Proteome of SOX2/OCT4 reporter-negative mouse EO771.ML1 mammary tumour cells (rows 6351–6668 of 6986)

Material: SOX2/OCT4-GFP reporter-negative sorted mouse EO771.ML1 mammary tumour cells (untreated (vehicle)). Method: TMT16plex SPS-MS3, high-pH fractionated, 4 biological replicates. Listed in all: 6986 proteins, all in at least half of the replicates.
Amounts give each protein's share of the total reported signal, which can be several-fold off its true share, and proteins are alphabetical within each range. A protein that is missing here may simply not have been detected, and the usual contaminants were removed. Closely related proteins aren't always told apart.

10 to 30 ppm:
- 2010011I20Rik DUF1279 domain-containing protein
- 2310009B15Rik RIKEN cDNA 2310009B15 gene
- 2610301B20Rik RIKEN cDNA 2610301B20 gene
- 4921524J17Rik UPF0547 protein C16orf87 homolog
- 4930471M23Rik Solute carrier family 35 member F6
- Aass Aminoadipate-semialdehyde synthase
- Acaa1b Uncharacterized protein
- Add3 Add3 protein
- Adipor1 Adiponectin receptor 1, isoform CRA_b
- Aggf1 FHA domain-containing protein
- AI597479 Ashwin
- Arl11 ADP-ribosylation factor-like protein 11
- Atp5f1e ATP synthase F(1) complex subunit epsilon, mitochondrial
- Atp5j2 ATP synthase, H+-transporting, mitochondrial F0 complex, subunit F2
- B3gat3 Galactosylgalactosylxylosylprotein 3-beta-glucuronosyltransferase
- Baat1 BRCA1-associated ATM activator 1
- Bach1 Uncharacterized protein
- Bahd1 Bromo adjacent homology domain-containing 1 protein
- Bbs7 Bardet-Biedl syndrome 7 protein homolog
- BC068281 WD repeat and coiled-coil-containing protein
- Bcl2l11 Bcl-2-like protein 11
- Btd Biotinidase
- Cblb E3 ubiquitin-protein ligase CBL-B
- Cdc42bpa Non-specific serine/threonine protein kinase
- Cdc42ep5 Cdc42 effector protein 5
- Cdc7 Cell division cycle 7-related protein kinase
- Cenpk Centromere protein K
- Cerk Ceramide kinase
- Chpf Chondroitin sulfate synthase 2
- Cks2 Cyclin-dependent kinases regulatory subunit
- Cnep1r1 Nuclear envelope phosphatase-regulatory subunit 1
- Cnnm2 Metal transporter CNNM2
- Ctnna2 Catenin alpha-2
- Dcun1d3 DCN1-like protein 3
- Ddx3y ATP-dependent RNA helicase DDX3Y
- Dph2 2-(3-amino-3-carboxypropyl)histidine synthase subunit 2
- Dpy19l4 Probable C-mannosyltransferase DPY19L4
- Dynlt2b Dynein light chain Tctex-type protein 2B
- Edrf1 Erythroid differentiation-related factor 1
- Fbxo9 F-box only protein 9
- Fdx1 Fdx1 protein
- Foxj3 Forkhead box protein J3
- Gbp2 Guanylate-binding protein 2
- Gemin7 Gem-associated protein 7
- Gfod1 Glucose-fructose oxidoreductase domain-containing protein 1
- Glipr1 Glioma pathogenesis-related protein 1
- Glmp Glycosylated lysosomal membrane protein
- Gm50478 Asnsd1 upstream reading frame
- Gm561 Gene model 561, (NCBI)
- Gm6756 2-Hacid_dh_C domain-containing protein
- Gramd1a Protein Aster-A
- Gsdme Gasdermin-E
- Higd1a HIG1 domain family member 1A, mitochondrial
- Hmgcr 3-hydroxy-3-methylglutaryl-coenzyme A reductase
- Ifnar1 Interferon alpha/beta receptor 1
- Ift172 Intraflagellar transport protein 172 homolog
- Ift27 Intraflagellar transport protein 27 homolog
- Ing5 Inhibitor of growth protein 5
- Iqsec2 IQ motif and SEC7 domain-containing protein 2
- Isoc2a Isochorismatase domain-containing protein 2A
- Josd2 Josephin-2
- Kif3c Kinesin-like protein
- Lats2 Serine/threonine-protein kinase LATS2
- Letmd1 LETM1 domain-containing protein 1
- Lix1l LIX1-like protein
- Ltbp3 MFLJ00070 protein
- Maco1 Macoilin
- Macrod1 ADP-ribose glycohydrolase MACROD1
- Maff BZIP domain-containing protein
- March5 MCG13921, isoform CRA_b
- March8 E3 ubiquitin-protein ligase MARCH8
- Marchf7 E3 ubiquitin-protein ligase MARCHF7
- Maz Transcription factor Pur-1
- Mcrip1 Mapk-regulated corepressor-interacting protein 1
- Mecp2 Methyl-CpG-binding protein 2
- Mettl15 12S rRNA N(4)-cytidine methyltransferase METTL15
- Mettl8 Methyltransferase-like protein
- Mettl9 Protein-L-histidine N-pros-methyltransferase
- Mier3 Mesoderm induction early response protein 3
- Mospd3 Mospd3 protein
- Mrpl18 Large ribosomal subunit protein uL18m
- Mrpl51 Large ribosomal subunit protein mL51
- Msrb3 Peptide-methionine (R)-S-oxide reductase
- Mtmr12 Myotubularin-related protein 12
- Mycbp c-Myc-binding protein
- Nabp1 SOSS complex subunit B2
- Nat9 Alpha/beta-tubulin-N-acetyltransferase 9
- Ndufb9 NADH dehydrogenase [ubiquinone] 1 beta subcomplex subunit 9
- Nek3 Nek3 protein
- Nek4 Serine/threonine-protein kinase Nek4
- Nktr NK-tumor recognition protein
- Nsl1 Kinetochore-associated protein NSL1 homolog
- Ocln Occludin
- Ormdl2 ORM1-like protein 2
- Otud5 OTU domain-containing protein 5
- P2rx7 P2X purinoceptor
- Pcyt1b Choline-phosphate cytidylyltransferase B
- Pdzd11 PDZ domain-containing protein 11
- Pea15 Astrocytic phosphoprotein PEA-15
- Pex6 Peroxisomal ATPase PEX6
- Phf12 PHD finger protein 12, isoform CRA_a
- Pla2g15 Lysosomal phospholipase A and acyltransferase
- Polr2m DNA-directed RNA polymerase II subunit GRINL1A
- Pop7 Ribonuclease P protein subunit p20
- Ppp3cb Serine/threonine-protein phosphatase
- Pprc1 Peroxisome proliferator-activated receptor gamma coactivator-related protein 1
- Pts 6-pyruvoyl tetrahydrobiopterin synthase
- R3hdm4 C030046I01Rik protein
- Rad1 Cell cycle checkpoint protein RAD1
- Rad17 Cell cycle checkpoint protein RAD17
- Rad54l2 Helicase ARIP4
- Relb Relb protein
- Rgs10 Regulator of G-protein signalling 10
- Rsad2 S-adenosylmethionine-dependent nucleotide dehydratase RSAD2
- Rtel1 Regulator of telomere elongation helicase 1
- Ryk Tyrosine-protein kinase RYK
- Sbf2 Myotubularin-related protein 13
- Scarf2 Scavenger receptor class F member 2
- Selenok Selenoprotein K
- Septin4 Septin-4
- Sgms1 Phosphatidylcholine:ceramide cholinephosphotransferase 1
- Slc36a1 Proton-coupled amino acid transporter 1
- Slc6a8 Transporter
- Snx13 Sorting nexin-13
- Sp140 Sp140 nuclear body protein
- Spidr DNA repair-scaffolding protein
- Stx6 t-SNARE coiled-coil homology domain-containing protein
- Sugp2 SURP and G-patch domain-containing protein 2
- Synpo Synaptopodin
- Taf7 Transcription initiation factor TFIID subunit 7
- Tarbp2 RISC-loading complex subunit TARBP2
- Tatdn3 Putative deoxyribonuclease TATDN3
- Tbrg1 Transforming growth factor beta regulator 1
- Tcf4 Transcription factor 4
- Tent2 Poly(A) RNA polymerase GLD2
- Tfcp2 Alpha-globin transcription factor CP2
- Tmem147 BOS complex subunit TMEM147
- Tmem248 Transmembrane protein 248
- Tpgs1 Gene trap ROSA b-geo 22
- Trmt13 tRNA:m(4)X modification enzyme TRM13 homolog
- Tsen15 tRNA-splicing endonuclease subunit SEN15
- Tssk3 Testis-specific serine/threonine-protein kinase 3
- Txndc11 Uncharacterized protein
- Ube2q2 Ubiquitin-conjugating enzyme E2 Q2
- Unc119 Unc-119 homolog (C. elegans), isoform CRA_a
- Vezt Vezatin
- Vsir V-type immunoglobulin domain-containing suppressor of T-cell activation
- Yif1b Protein YIF1B
- Zbtb40 Zinc finger and BTB domain-containing 40
- Zdhhc9 Palmitoyltransferase ZDHHC9
- Znf428 Zinc finger protein 428

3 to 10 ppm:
- 0610010K14Rik RIKEN cDNA 0610010K14 gene
- 1700017B05Rik Uncharacterized protein
- AA467197 Expressed sequence AA467197
- Abcc5 ATP-binding cassette sub-family C member 5
- Abhd17c Alpha/beta hydrolase domain-containing protein 17C
- Actc1 Uncharacterized protein
- Actg1 Actin, cytoplasmic 2
- Actr1b Beta-centractin
- Als2 Alsin
- Amdhd2 N-acetylglucosamine-6-phosphate deacetylase
- Ankrd10 Ankyrin repeat domain-containing protein 10
- Aox3 Aldehyde oxidase 1
- Ap5b1 AP-5 complex subunit beta-1
- Appl2 Uncharacterized protein
- Arap3 Arf-GAP with Rho-GAP domain, ANK repeat and PH domain-containing protein 3
- Arhgap29 Rho GTPase-activating protein 29
- Arl6ip5 PRA1 family protein 3
- Asf1b Histone chaperone ASF1B
- Bace1 Peptidase A1 domain-containing protein
- BC035947 BC035947 protein
- Bcor BCL-6 corepressor
- Bdp1 Transcription factor TFIIIB component B'' homolog
- Bloc1s6 Biogenesis of lysosome-related organelles complex 1 subunit 6
- Btbd2 BTB (POZ) domain-containing 2
- C1galt1c1 C1GALT1-specific chaperone 1
- Ca13 Carbonic anhydrase 13
- Ccbe1 Collagen and calcium-binding EGF domain-containing protein 1
- Cdkn1a Cdkn1a protein
- Cep41 Centrosomal protein of 41 kDa
- Cep76 Centrosomal protein of 76 kDa
- Crim1 Cysteine-rich motor neuron 1 protein
- Crocc2 Ciliary rootlet coiled-coil protein 2
- Crtc3 CREB-regulated transcription coactivator 3
- Cyth1 Cytohesin-1
- Dcaf6 DDB1- and CUL4-associated factor 6
- Dhrs13 Dehydrogenase/reductase SDR family member 13
- Dhrs9 Dehydrogenase/reductase (SDR family) member 9
- Dstyk Dual serine/threonine and tyrosine protein kinase
- Esrra Steroid hormone receptor ERR1
- Fancb Fanconi anemia group B protein homolog
- Fbln2 Fibulin 2, isoform CRA_b
- Fbxo33 F-box only protein 33
- Fbxw8 F-box/WD repeat-containing protein 8
- Fcf1 rRNA-processing protein FCF1 homolog
- Fundc1 FUN14 domain-containing protein 1
- gag Gag protein
- Gdap1l1 Ganglioside-induced differentiation-associated protein 1-like 1
- Gfap Glial fibrillary acidic protein
- Gfer Sulfhydryl oxidase
- Gmnn Geminin
- Gpsm1 G-protein-signaling modulator 1
- Gtf2h3 General transcription factor IIH, polypeptide 3
- Hck Tyrosine-protein kinase HCK
- Hdac5 Histone deacetylase
- Hras GTPase HRas
- Ilvbl 2-hydroxyacyl-CoA lyase 2
- Ipo13 Importin-13
- Itpkc Inositol-trisphosphate 3-kinase C
- Jcad Junctional protein associated with coronary artery disease
- Kcnn4 Intermediate conductance calcium-activated potassium channel protein 4
- Kdm4c Jumonji domain containing 2C
- Kifc1 Kinesin-like protein KIFC1
- Klc3 Kinesin light chain 3
- Klf13 Krueppel-like factor 13
- Klf16 Kruppel-like factor 16
- Krcc1 Uncharacterized protein
- Kxd1 KxDL motif-containing protein 1
- Lims2 LIM and senescent cell antigen-like-containing domain protein 2
- Lin9 Protein lin-9 homolog
- LOC280487 DNA for type IIB intracisternal A-particle element encoding integrase and gag
- Lrr1 Leucine-rich repeat protein 1
- Lsm3 U6 snRNA-associated Sm-like protein LSm3
- Lyrm7 Complex III assembly factor LYRM7
- Map2k6 Protein kinase domain-containing protein
- Map2k7 Dual specificity mitogen-activated protein kinase kinase 7
- Mbtps1 Peptidase_S8 domain-containing protein
- Med7 Mediator of RNA polymerase II transcription subunit 7
- Mef2d Myocyte-specific enhancer factor 2D
- Mfsd1 Lysosomal dipeptide transporter MFSD1
- Miga2 Mitoguardin 2
- Mis18a Mis18 domain-containing protein
- Mmp9 Matrix metalloproteinase-9
- Mrps21 MCG16762, isoform CRA_a
- Mtrf1 Peptide chain release factor 1, mitochondrial
- ND2 NADH-ubiquinone oxidoreductase chain 2
- Nfu1 NFU1 iron-sulfur cluster scaffold homolog, mitochondrial
- Nfyc Nfyc protein
- Nprl2 GATOR1 complex protein NPRL2
- Ogfod3 2-oxoglutarate and iron-dependent oxygenase domain-containing protein 3
- Oraov1 ABCE maturation factor
- Pagr1a PAXIP1-associated glutamate-rich protein 1A
- Papd7 Terminal nucleotidyltransferase 4A
- Pclaf PCNA-associated factor
- Pigk GPI-anchor transamidase
- Pja2 E3 ubiquitin-protein ligase Praja-2
- Plau Plasminogen activator, urokinase
- Pld2 Phospholipase
- Plpp1 Phospholipid phosphatase 1
- Plscr3 Phospholipid scramblase
- Pomgnt2 Protein O-linked-mannose beta-1,4-N-acetylglucosaminyltransferase 2
- Ppfia2 Liprin-alpha-2
- Ptrh1 Probable peptidyl-tRNA hydrolase
- Qpctl Glutaminyl-peptide cyclotransferase-like protein
- Rab28 Uncharacterized protein
- Rab30 Ras-related protein Rab-30
- Ramac RNA guanine-N7 methyltransferase activating subunit
- Rhox2f Reproductive homeobox 2F
- Rhox7 Reproductive homeobox on X chromosome 7
- Ric1 Guanine nucleotide exchange factor subunit RIC1
- Rnf7 RING-box protein 2
- Sav1 Protein salvador homolog 1
- Scamp2 Secretory carrier-associated membrane protein
- Scamp3 Secretory carrier-associated membrane protein
- Sec61a2 Protein transport protein Sec61 subunit alpha isoform 2
- Senp5 Sentrin-specific protease 5
- Sephs2 Selenide, water dikinase 2
- Sgcb Beta-sarcoglycan
- Sgms2 Phosphatidylcholine:ceramide cholinephosphotransferase 2
- Sigirr Single Ig IL-1-related receptor
- Slc25a28 Mitoferrin-2
- Slc25a33 Solute carrier family 25 member 33
- Slc26a6 Solute carrier family 26 member 6
- Slc35a4 Probable UDP-sugar transporter protein SLC35A4
- Smurf1 E3 ubiquitin-protein ligase
- Smyd3 Histone-lysine N-methyltransferase
- Snapc5 snRNA-activating protein complex subunit 5
- Snx33 Sorting nexin-33
- Spry3 Protein sprouty homolog 3
- Ssh3 Protein phosphatase Slingshot homolog 3
- Ssr3 Signal sequence receptor, gamma, isoform CRA_a
- Sumf2 Inactive C-alpha-formylglycine-generating enzyme 2
- Tank TRAF family member-associated NF-kappa-B activator
- Tapbpl Tapasin-related protein
- Ten1 CST complex subunit TEN1
- Tgfbr1 Receptor protein serine/threonine kinase
- Thoc6 THO complex subunit 6 homolog
- Timm17a Mitochondrial import inner membrane translocase subunit TIM17
- Tlk1 Serine/threonine-protein kinase tousled-like 1
- Tm2d2 TM2 domain-containing protein 2
- Tmub1 Transmembrane and ubiquitin-like domain-containing protein 1
- Tnfrsf9 CD137 antigen
- Top1mt DNA topoisomerase I
- Tpp1 Peptidase S53 domain-containing protein
- Tprkb EKC/KEOPS complex subunit Tprkb
- Trim35 E3 ubiquitin-protein ligase TRIM35
- Trmu Mitochondrial tRNA-specific 2-thiouridylase 1
- Ttc19 Tetratricopeptide repeat protein 19, mitochondrial
- Ttc39a Tetratricopeptide repeat protein 39A
- Tvp23b Golgi apparatus membrane protein TVP23 homolog B
- Ubac1 Ubiquitin-associated domain-containing protein 1
- Usp30 Ubiquitin carboxyl-terminal hydrolase 30
- Usp9y Ubiquitin carboxyl-terminal hydrolase 9Y
- Uxt Protein UXT
- Vgll4 Uncharacterized protein
- Wdr24 GATOR2 complex protein WDR24
- Whamm WASP homolog-associated protein with actin, membranes and microtubules
- Xiap E3 ubiquitin-protein ligase XIAP
- Yae1d1 Yae1_N domain-containing protein
- Yod1 YOD1 OTU deubiquitinating enzyme 1 homologue (S. cerevisiae)
- Zbtb21 Zinc finger and BTB domain-containing protein 21
- Zdhhc17 Palmitoyltransferase ZDHHC17
- Zfyve27 Protrudin
- Zmym3 Zinc finger MYM-type protein 3
- Znf346 Zinc finger protein 346
- Znf771 Zinc finger protein 771
- Znhit1 Zinc finger HIT domain-containing protein 1
- Zrsr2-ps1 U2 small nuclear ribonucleoprotein auxiliary factor 35 kDa subunit-related protein 2-like